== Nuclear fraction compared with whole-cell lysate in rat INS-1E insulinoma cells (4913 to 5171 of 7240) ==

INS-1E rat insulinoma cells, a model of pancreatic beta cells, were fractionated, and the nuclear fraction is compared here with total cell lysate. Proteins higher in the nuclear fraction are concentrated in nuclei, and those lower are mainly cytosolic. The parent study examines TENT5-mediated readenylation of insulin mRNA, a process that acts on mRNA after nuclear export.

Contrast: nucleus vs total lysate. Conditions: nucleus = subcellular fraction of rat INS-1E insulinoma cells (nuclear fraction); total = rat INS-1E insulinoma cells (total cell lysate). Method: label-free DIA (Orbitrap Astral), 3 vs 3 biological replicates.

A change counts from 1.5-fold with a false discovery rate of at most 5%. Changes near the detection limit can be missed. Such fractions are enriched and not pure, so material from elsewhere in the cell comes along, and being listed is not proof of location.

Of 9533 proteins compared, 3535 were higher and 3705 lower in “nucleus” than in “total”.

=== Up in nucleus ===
- Efr3b, EFR3 homolog B | 2.7×, 3/3 agree
- Kifc1, Kinesin-like protein KIFC1 | 2.7×, 3/3 agree
- Mapk8ip3, Mitogen-activated protein kinase 8 interacting protein 3 | 2.7×, 3/3 agree
- Patj, InaD-like protein | 2.7×, 3/3 agree
- Vrk3, Serine/threonine-protein kinase VRK3 | 2.7×, 3/3 agree
- Gak, Cyclin-G-associated kinase | 2.7×, 3/3 agree
- Qpct, Glutaminyl-peptide cyclotransferase | 2.7×, 3/3 agree
- Dapk3, Death-associated protein kinase 3 | 2.7×, 3/3 agree
- Picalm, Phosphatidylinositol binding clathrin assembly protein | 2.7×, 3/3 agree
- Supt5h, Transcription elongation factor SPT5 | 2.7×, 3/3 agree
- Frrs1l, DOMON domain-containing protein FRRS1L | 2.7×, 3/3 agree
- Ttc19, Tetratricopeptide repeat protein 19, mitochondrial | 2.7×, 3/3 agree
- Baz1a, Bromodomain adjacent to zinc finger domain protein 1A | 2.7×, 3/3 agree
- Mllt1, MLLT1, super elongation complex subunit | 2.7×, 3/3 agree
- P4ha1, Prolyl 4-hydroxylase subunit alpha-1 | 2.7×, 3/3 agree
- Zbtb8a, Zinc finger and BTB domain-containing protein 8A | 2.7×, 3/3 agree
- Sf3a2, Splicing factor 3A subunit 2 | 2.7×, 3/3 agree
- Uqcrb, Cytochrome b-c1 complex subunit 7 | 2.7×, 3/3 agree
- Cetn2, Centrin 2 | 2.7×, 3/3 agree
- Slc35f6, Solute carrier family 35 member F6 | 2.7×, 3/3 agree
- Dsn1, DSN1 component of MIS12 kinetochore complex | 2.7×, 3/3 agree
- Dhx30, ATP-dependent RNA helicase DHX30 | 2.7×, 3/3 agree
- Zfp92, ZFP92 zinc finger protein | 2.7×, 3/3 agree
- Skil, SKI-like proto-oncogene | 2.7×, 3/3 agree
- Pla2g4e, Phospholipase A2 | 2.7×, 2/2 agree
- Atp6v0a2, V-type proton ATPase subunit a | 2.7×, 3/3 agree
- Rhbdf2, Inactive rhomboid protein | 2.7×, 3/3 agree
- Map3k11, Mitogen-activated protein kinase kinase kinase 11 | 2.7×, 3/3 agree
- Ppil2, Peptidylprolyl isomerase like 2 | 2.7×, 3/3 agree
- Kat8, Histone acetyltransferase KAT8 | 2.7×, 3/3 agree
- Pde2a, Phosphodiesterase | 2.7×, 3/3 agree
- Slc12a2, Solute carrier family 12 member 2 | 2.7×, 3/3 agree
- Lyar, Cell growth-regulating nucleolar protein | 2.7×, 3/3 agree
- Rpl24, Large ribosomal subunit protein eL24 | 2.7×, 3/3 agree
- Ptprk, protein-tyrosine-phosphatase | 2.7×, 3/3 agree
- Lypd1, Ly6/PLAUR domain-containing protein 1 | 2.7×, 3/3 agree
- Zscan12, Large ribosomal subunit protein eL8 | 2.7×, 3/3 agree
- Taf11, Transcription initiation factor TFIID subunit 11 | 2.7×, 3/3 agree
- Chic2, Cysteine-rich hydrophobic domain 2 | 2.6×, 3/3 agree
- Mpped2, Metallophosphoesterase MPPED2 | 2.6×, 3/3 agree
- Isl1, Insulin gene enhancer protein ISL-1 | 2.6×, 3/3 agree
- Thra, Thyroid hormone receptor alpha | 2.6×, 3/3 agree
- Cecr2, Chromatin remodeling regulator CECR2 | 2.6×, 3/3 agree
- Cuedc1, CUE domain containing 1 | 2.6×, 3/3 agree
- Zfp799, Zinc finger protein 799 | 2.6×, 3/3 agree
- Mettl14, N(6)-adenosine-methyltransferase non-catalytic subunit METTL14 | 2.6×, 3/3 agree
- Spindoc, Spindlin interactor and repressor of chromatin binding | 2.6×, 3/3 agree
- Rpl30, Large ribosomal subunit protein eL30 | 2.6×, 3/3 agree
- Rhpn1, Rhophilin, Rho GTPase binding protein 1 | 2.6×, 3/3 agree
- Dcaf7, DDB1- and CUL4-associated factor 7 | 2.6×, 3/3 agree
- Kmt2e, Lysine methyltransferase 2E | 2.6×, 3/3 agree
- Zfp90, Zinc finger protein 90 | 2.6×, 3/3 agree
- Nolc1, Nucleolar and coiled-body phosphoprotein 1 | 2.6×, 3/3 agree
- Rragc, Ras-related GTP-binding protein | 2.6×, 3/3 agree
- Kctd3, Potassium channel tetramerization domain containing 3 | 2.6×, 3/3 agree
- Magoh, Protein mago nashi homolog | 2.6×, 3/3 agree
- Apc, APC regulator of WNT signaling pathway | 2.6×, 3/3 agree
- Myl12b, Myosin regulatory light chain 12B | 2.6×, 3/3 agree
- Nprl3, GATOR complex protein NPRL3 | 2.6×, 3/3 agree
- P3h3, procollagen-proline 3-dioxygenase | 2.6×, 3/3 agree
- Dlg1, Disks large homolog 1 | 2.6×, 3/3 agree
- Kics2, KICSTOR subunit 2 | 2.6×, 3/3 agree
- Sh3d19, SH3 domain containing 19 | 2.6×, 3/3 agree
- Jag2, Delta-like protein | 2.6×, 3/3 agree
- Cep19, Centrosomal protein of 19 kDa | 2.6×, 3/3 agree
- Ncoa4, Nuclear receptor coactivator 4 | 2.6×, 3/3 agree
- Homez, Homeobox and leucine zipper protein Homez | 2.6×, 3/3 agree
- Tfb2m, Dimethyladenosine transferase 2, mitochondrial | 2.6×, 3/3 agree
- Plekhb2, Pleckstrin homology domain containing B2 | 2.6×, 3/3 agree
- Ttll7, Tubulin tyrosine ligase like 7 | 2.6×, 3/3 agree
- Slc26a2, Sulfate transporter | 2.6×, 3/3 agree
- Cep250, Centrosomal protein 250 | 2.6×, 3/3 agree
- Slc6a15, Sodium-dependent neutral amino acid transporter B(0)AT2 | 2.6×, 3/3 agree
- Hnf4a, Hepatocyte nuclear factor 4-alpha | 2.6×, 3/3 agree
- Pnpla6, Patatin-like phospholipase domain containing 6 | 2.6×, 3/3 agree
- Foxa2, Forkhead box A2 | 2.6×, 3/3 agree
- Pole2, DNA polymerase epsilon subunit | 2.6×, 3/3 agree
- Mbip, MAP3K12 binding inhibitory protein 1 | 2.6×, 3/3 agree
- Ankrd12, Ankyrin repeat domain 12 | 2.6×, 3/3 agree
- Tm7sf2, Delta(14)-sterol reductase TM7SF2 | 2.6×, 3/3 agree
- Gramd1a, Protein Aster-A | 2.6×, 3/3 agree
- Zfp14, ZFP14 zinc finger protein | 2.6×, 3/3 agree
- Ndufb1, NADH dehydrogenase [ubiquinone] 1 beta subcomplex subunit 1 | 2.6×, 3/3 agree
- Rbm22, Pre-mRNA-splicing factor RBM22 | 2.6×, 3/3 agree
- Chrd, Chordin | 2.6×, 3/3 agree
- Rpl11, Large ribosomal subunit protein uL5 | 2.6×, 3/3 agree
- Tmem30a, Cell cycle control protein | 2.6×, 3/3 agree
- Lrch1, Leucine rich repeats and calponin homology domain containing 1 | 2.6×, 3/3 agree
- Mettl17, Ribosome assembly protein METTL17, mitochondrial | 2.6×, 3/3 agree
- Spryd3, SPRY domain containing 3 | 2.6×, 3/3 agree
- Vps9d1, VPS9 domain containing 1 | 2.6×, 3/3 agree
- Agrn, Agrin | 2.6×, 3/3 agree
- Kif2a, Kinesin-like protein | 2.6×, 3/3 agree
- Dennd2d, DENN domain containing 2D | 2.6×, 3/3 agree
- Clspn, Claspin | 2.6×, 3/3 agree
- Ociad2, OCIA domain containing 2 | 2.6×, 3/3 agree
- Micos13, MICOS complex subunit MIC13 | 2.6×, 3/3 agree
- Kcnip1, A-type potassium channel modulatory protein KCNIP1 | 2.6×, 3/3 agree
- Ino80e, INO80 complex subunit E | 2.6×, 3/3 agree
- LOC134483817, 60S ribosomal protein L7a | 2.6×, 3/3 agree
- Zfpm2, Zinc finger protein ZFPM2 | 2.6×, 3/3 agree
- Clint1, Clathrin interactor 1 | 2.6×, 3/3 agree
- Sirt7, NAD-dependent protein deacetylase sirtuin-7 | 2.6×, 3/3 agree
- Rpl13, Large ribosomal subunit protein eL13 | 2.6×, 3/3 agree
- Pals1, Protein PALS1 | 2.6×, 3/3 agree
- Tnr, Tenascin-R | 2.6×, 3/3 agree
- Tox4, TOX high mobility group box family member 4 | 2.6×, 3/3 agree
- Slc3a2, Amino acid transporter heavy chain SLC3A2 | 2.6×, 3/3 agree
- Rps27l, Small ribosomal subunit protein eS27-like | 2.6×, 3/3 agree
- Brca1, Breast cancer type 1 susceptibility protein homolog | 2.6×, 3/3 agree
- Mapkbp1, Mitogen activated protein kinase binding protein 1 | 2.6×, 3/3 agree
- Hnrnpd, Heterogeneous nuclear ribonucleoprotein D0 | 2.6×, 3/3 agree
- Ccne2, Cyclin E2 | 2.6×, 3/3 agree
- Krt7, Keratin, type II cytoskeletal 7 | 2.6×, 3/3 agree
- Nmd3, 60S ribosomal export protein NMD3 | 2.6×, 3/3 agree
- Nalf1, NALCN channel auxiliary factor 1 | 2.6×, 3/3 agree
- Slc23a2, Solute carrier family 23 member 2 | 2.6×, 3/3 agree
- Zmym6, Zinc finger MYM-type containing 6 | 2.5×, 3/3 agree
- Trappc10, Trafficking protein particle complex subunit 10 | 2.5×, 3/3 agree
- Timm23-ps8, Mitochondrial import inner membrane translocase subunit TIM23 | 2.5×, 3/3 agree
- Adamts14, ADAM metallopeptidase with thrombospondin type 1 motif, 14 | 2.5×, 3/3 agree
- Tmem214, Transmembrane protein 214 | 2.5×, 3/3 agree
- Rps6ka2, Ribosomal protein S6 kinase | 2.5×, 3/3 agree
- Slc46a1, Proton-coupled folate transporter | 2.5×, 3/3 agree
- Rbm19, RNA binding motif protein 19 | 2.5×, 3/3 agree
- Adgrb1, Adhesion G protein-coupled receptor B1 | 2.5×, 3/3 agree
- Dlgap4, DLG associated protein 4 | 2.5×, 3/3 agree
- Aplp1, Amyloid beta precursor like protein 1 | 2.5×, 3/3 agree
- Rpl3, Large ribosomal subunit protein uL3 | 2.5×, 3/3 agree
- H2az1, Histone H2A.Z | 2.5×, 3/3 agree

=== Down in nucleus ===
- Mief1, Mitochondrial dynamics protein MID51 | 2.4×, 3/3 agree
- Agpat1, 1-acyl-sn-glycerol-3-phosphate acyltransferase | 2.4×, 3/3 agree
- Dhrsx, Polyprenol dehydrogenase | 2.4×, 3/3 agree
- Lpcat4, Lysophosphatidylcholine acyltransferase 4 | 2.4×, 3/3 agree
- Bcl2l13, Bcl2-like 13 | 2.4×, 3/3 agree
- Rtn4ip1, Reticulon 4 interacting protein 1 | 2.4×, 3/3 agree
- Rnf31, RBR-type E3 ubiquitin transferase | 2.4×, 3/3 agree
- Ap3s2, Adaptor related protein complex 3 subunit sigma 2 | 2.4×, 3/3 agree
- Prune2, Protein prune homolog 2 | 2.4×, 3/3 agree
- Mia3, MIA SH3 domain ER export factor 3 | 2.4×, 3/3 agree
- Cpa2, Carboxypeptidase A4 | 2.4×, 3/3 agree
- Pnpt1, polyribonucleotide nucleotidyltransferase | 2.4×, 3/3 agree
- Bri3bp, Bri3 binding protein | 2.4×, 3/3 agree
- Dars2, Aspartate--tRNA ligase, mitochondrial | 2.4×, 3/3 agree
- Copb1, Coatomer subunit beta | 2.4×, 3/3 agree
- Pdhx, Dihydrolipoamide acetyltransferase component of pyruvate dehydrogenase complex | 2.4×, 3/3 agree
- Lrrc41, Leucine-rich repeat-containing protein 41 | 2.4×, 3/3 agree
- Polr3d, RNA polymerase III subunit D | 2.4×, 3/3 agree
- Strip2, Striatin interacting protein 2 | 2.4×, 3/3 agree
- Micall2, MICAL-like 2 | 2.4×, 3/3 agree
- Acsl3, Fatty acid CoA ligase Acsl3 | 2.4×, 3/3 agree
- Dhps, Deoxyhypusine synthase | 2.4×, 3/3 agree
- Retsat, All-trans-retinol 13,14-reductase | 2.4×, 3/3 agree
- Ppif, Peptidyl-prolyl cis-trans isomerase F, mitochondrial | 2.4×, 3/3 agree
- Lysmd3, LysM and putative peptidoglycan-binding domain-containing protein 3 | 2.4×, 3/3 agree
- Copz2, Coatomer subunit zeta | 2.4×, 3/3 agree
- Nmt2, Glycylpeptide N-tetradecanoyltransferase | 2.4×, 3/3 agree
- Tmem68, Transmembrane protein 68 | 2.4×, 3/3 agree
- Lins1, Lines homolog 1 | 2.4×, 2/2 agree
- Fig4, FIG4 phosphoinositide 5-phosphatase | 2.4×, 3/3 agree
- Bloc1s1, Biogenesis of lysosome-related organelles complex 1 subunit 1 | 2.4×, 3/3 agree
- Armc8, Armadillo repeat-containing protein 8 | 2.4×, 3/3 agree
- Prxl2c, Peroxiredoxin like 2C | 2.4×, 3/3 agree
- Ankrd46, Ankyrin repeat domain-containing protein 46 | 2.4×, 3/3 agree
- Ephx1, Epoxide hydrolase 1 | 2.4×, 3/3 agree
- Mecr, Enoyl-[acyl-carrier-protein] reductase, mitochondrial | 2.4×, 3/3 agree
- Tmem115, Transmembrane protein 115 | 2.4×, 3/3 agree
- Dgkd, Diacylglycerol kinase | 2.3×, 3/3 agree
- Ubox5, U-box domain containing 5 | 2.3×, 3/3 agree
- Hspbp1, Hsp70-binding protein 1 | 2.3×, 3/3 agree
- Mlst8, Target of rapamycin complex subunit LST8 | 2.3×, 3/3 agree
- Tulp4, Tubby-related protein 4 | 2.3×, 3/3 agree
- Ctsd, Cathepsin D | 2.3×, 3/3 agree
- Cdkn1b, Cyclin-dependent kinase inhibitor 1B | 2.3×, 2/2 agree
- Slain2, SLAIN motif family, member 2 | 2.3×, 3/3 agree
- Copg1, Coatomer subunit gamma-1 | 2.3×, 3/3 agree
- Apmap, Adipocyte plasma membrane-associated protein | 2.3×, 3/3 agree
- Nenf, Neudesin | 2.3×, 3/3 agree
- Gatc, Glutamyl-tRNA(Gln) amidotransferase subunit C, mitochondrial | 2.3×, 3/3 agree
- Acadvl, Very long-chain specific acyl-CoA dehydrogenase, mitochondrial | 2.3×, 3/3 agree
- Aktip, AKT-interacting protein | 2.3×, 3/3 agree
- Gfm1, Elongation factor G, mitochondrial | 2.3×, 3/3 agree
- Gtse1, G-2 and S-phase expressed 1 | 2.3×, 3/3 agree
- Vps13c, Vacuolar protein sorting 13 homolog C | 2.3×, 3/3 agree
- Srpra, Signal recognition particle receptor subunit alpha | 2.3×, 3/3 agree
- Gfm2, Ribosome-releasing factor 2, mitochondrial | 2.3×, 3/3 agree
- Ywhae, 14-3-3 protein epsilon | 2.3×, 3/3 agree
- Efhc1, EF-hand domain containing 1 | 2.3×, 3/3 agree
- Ormdl2, ORMDL sphingolipid biosynthesis regulator 2 | 2.3×, 3/3 agree
- Zmpste24, CAAX prenyl protease | 2.3×, 3/3 agree
- Msh3, DNA mismatch repair protein | 2.3×, 3/3 agree
- Cdc16, Cell division cycle 16 | 2.3×, 3/3 agree
- Hexb, Beta-hexosaminidase subunit beta | 2.3×, 3/3 agree
- Dvl2, Dishevelled segment polarity protein 2 | 2.3×, 3/3 agree
- Sestd1, SEC14 domain and spectrin repeat-containing protein 1 | 2.3×, 3/3 agree
- Nars2, asparagine--tRNA ligase | 2.3×, 3/3 agree
- Ankrd40, Ankyrin repeat domain 40 | 2.3×, 3/3 agree
- Orc6, Origin recognition complex, subunit 6 | 2.3×, 3/3 agree
- Sub1, Activated RNA polymerase II transcriptional coactivator p15 | 2.3×, 3/3 agree
- Ebp, 3-beta-hydroxysteroid-Delta(8),Delta(7)-isomerase | 2.3×, 3/3 agree
- Slc66a2, Solute carrier family 66 member 2 | 2.3×, 3/3 agree
- Aco2, Aconitate hydratase, mitochondrial | 2.3×, 3/3 agree
- Foxk1, Forkhead box protein K1 | 2.3×, 3/3 agree
- Nob1, RNA-binding protein NOB1 | 2.3×, 3/3 agree
- Parp3, Poly [ADP-ribose] polymerase | 2.3×, 3/3 agree
- Tafazzin, Tafazzin family protein | 2.3×, 3/3 agree
- Scamp3, Secretory carrier-associated membrane protein | 2.3×, 3/3 agree
- Pip5k1b, Phosphatidylinositol 4-phosphate 5-kinase type-1 beta | 2.3×, 3/3 agree
- Gls, Glutaminase kidney isoform, mitochondrial | 2.3×, 3/3 agree
- Rmdn1, Regulator of microtubule dynamics protein 1 | 2.3×, 3/3 agree
- Pms1, PMS1 homolog 1, mismatch repair system component | 2.3×, 3/3 agree
- Bpnt2, Golgi-resident adenosine 3',5'-bisphosphate 3'-phosphatase | 2.3×, 3/3 agree
- Trit1, tRNA dimethylallyltransferase | 2.3×, 3/3 agree
- Tdp2, Tyrosyl-DNA phosphodiesterase 2 | 2.3×, 3/3 agree
- Mtor, Serine/threonine-protein kinase mTOR | 2.3×, 3/3 agree
- Gatb, Glutamyl-tRNA(Gln) amidotransferase subunit B, mitochondrial | 2.3×, 3/3 agree
- Vma21, Vacuolar ATPase assembly factor VMA21 | 2.3×, 3/3 agree
- Hsd17b7, 3-keto-steroid reductase/17-beta-hydroxysteroid dehydrogenase 7 | 2.3×, 3/3 agree
- Fchsd2, F-BAR and double SH3 domains protein 2 | 2.3×, 2/2 agree
- Map1lc3a, Microtubule-associated protein 1 light chain 3 alpha | 2.3×, 3/3 agree
- Plekhd1, Pleckstrin homology domain-containing family D member 1 | 2.3×, 2/2 agree
- Ptpn3, Tyrosine-protein phosphatase non-receptor type | 2.3×, 3/3 agree
- Nsdhl, Sterol-4-alpha-carboxylate 3-dehydrogenase, decarboxylating | 2.3×, 3/3 agree
- Retreg3, Fam134c protein | 2.3×, 3/3 agree
- Elovl5, Very long chain fatty acid elongase 5 | 2.3×, 3/3 agree
- Cmip, C-Maf-inducing protein | 2.3×, 3/3 agree
- Dcaf8, DDB1- and CUL4-associated factor 8 | 2.3×, 3/3 agree
- Mif4gd, MIF4G domain-containing protein | 2.3×, 3/3 agree
- Cox14, Cytochrome c oxidase assembly protein COX14 | 2.3×, 3/3 agree
- Mlxip, MLX interacting protein | 2.3×, 3/3 agree
- Ankrd13a, Ankyrin repeat domain 13a | 2.3×, 3/3 agree
- Rhbdd3, Rhomboid domain-containing protein 3 | 2.3×, 3/3 agree
- Arl1, ADP-ribosylation factor-like protein 1 | 2.3×, 3/3 agree
- Cst6, Cystatin E/M | 2.3×, 3/3 agree
- Prdx3, Thioredoxin-dependent peroxide reductase, mitochondrial | 2.3×, 3/3 agree
- Xrcc6, X-ray repair cross complementing 6 | 2.3×, 3/3 agree
- Alg5, Dolichyl-phosphate beta-glucosyltransferase | 2.3×, 3/3 agree
- Cmss1, Protein CMSS1 | 2.3×, 3/3 agree
- Pip4k2c, Phosphatidylinositol 5-phosphate 4-kinase type-2 gamma | 2.3×, 3/3 agree
- Tnik, non-specific serine/threonine protein kinase | 2.3×, 3/3 agree
- Surf2, Surfeit 2 | 2.3×, 3/3 agree
- Timeless, Timeless circadian regulator | 2.3×, 3/3 agree
- Mthfd1l, Monofunctional C1-tetrahydrofolate synthase, mitochondrial | 2.3×, 3/3 agree
- Dmxl2, Dmx-like 2 | 2.3×, 3/3 agree
- Gnb1l, G protein subunit beta 1 like | 2.3×, 3/3 agree
- Ankrd52, Ankyrin repeat domain 52 | 2.3×, 3/3 agree
- Dlgap5, DLG associated protein 5 | 2.3×, 3/3 agree
- Suox, Sulfite oxidase, mitochondrial | 2.3×, 3/3 agree
- Nfatc3, Nuclear factor of activated T-cells, cytoplasmic 3 | 2.3×, 3/3 agree
- Anapc7, Anaphase promoting complex subunit 7 | 2.3×, 3/3 agree
- Pigk, GPI-anchor transamidase | 2.3×, 3/3 agree
- Vps29, Vacuolar protein sorting-associated protein 29 | 2.3×, 3/3 agree
- Eif4e, Eukaryotic translation initiation factor 4E | 2.3×, 3/3 agree
- Atp5po, ATP synthase peripheral stalk subunit OSCP, mitochondrial | 2.2×, 3/3 agree
- Parp8, Poly [ADP-ribose] polymerase | 2.2×, 3/3 agree
- Twf1, Twinfilin-1 | 2.2×, 3/3 agree
- Rft1, Protein RFT1 homolog | 2.2×, 3/3 agree
- Ndufaf5, Arginine-hydroxylase NDUFAF5, mitochondrial | 2.2×, 3/3 agree
- Mtif3, Translation initiation factor IF-3, mitochondrial | 2.2×, 3/3 agree